Differences in proximity partners between HTLV-1 Tax1 genotypes b and a in human Jurkat T-cells

Tax1 proteins from HTLV-1 genotypes b (African) and a (Japanese) differ at only a few amino-acid positions. Each was fused to the biotin ligase BioID2 and expressed in Jurkat T-cells for 20 hours with biotin. Streptavidin pull-downs from the two variants were then compared directly to find neighbours labelled preferentially by one of them.

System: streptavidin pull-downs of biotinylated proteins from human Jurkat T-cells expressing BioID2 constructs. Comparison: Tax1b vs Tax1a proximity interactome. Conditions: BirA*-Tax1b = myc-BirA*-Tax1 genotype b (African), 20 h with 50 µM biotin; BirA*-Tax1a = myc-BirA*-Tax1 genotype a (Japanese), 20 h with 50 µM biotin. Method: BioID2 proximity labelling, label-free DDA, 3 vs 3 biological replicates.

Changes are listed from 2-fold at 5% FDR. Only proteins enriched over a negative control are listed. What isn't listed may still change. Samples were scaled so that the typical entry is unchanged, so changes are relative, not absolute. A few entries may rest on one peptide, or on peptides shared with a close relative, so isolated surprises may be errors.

Of 2927 proteins tested, 7 were higher and 3 lower in “BirA*-Tax1b” than in “BirA*-Tax1a”.

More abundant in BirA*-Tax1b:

| Symbol | Fold change | Replicates agreeing |
| --- | --- | --- |
| CUL5 | 170-fold | 3/3 |
| KPNA3 | 34-fold | 3/3 |
| ELAC2 | 12-fold | 3/3 |
| AP4M1 | 4.5-fold | 3/3 |
| HDGF | 3.6-fold | 3/3 |
| ZNF93 | 3.6-fold | 3/3 |
| PTPN22 | 3.5-fold | 3/3 |

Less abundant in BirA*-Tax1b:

| Gene name | Fold change | Replicates agreeing |
| --- | --- | --- |
| MATR3 | 2.9-fold | 3/3 |
| ATF7 | 2.7-fold | 3/3 |
| GLRX3 | 2.6-fold | 3/3 |

The two neighbourhoods are largely similar. Cullin-5 and importin α4 (KPNA3) stand out as labelled far more strongly by the genotype b protein, while matrin-3, ATF7 and glutaredoxin-3 are modestly lower.